Aminobenzoyl-glutamic acid

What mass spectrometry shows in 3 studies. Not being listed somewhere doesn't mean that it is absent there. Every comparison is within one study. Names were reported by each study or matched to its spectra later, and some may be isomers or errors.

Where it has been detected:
- MDA-MB-231 cells (Homo sapiens)  1 study
- brown adipocytes (Mus musculus)  1 study
- liver (Mus musculus)  1 study
- pancreas (Mus musculus)  1 study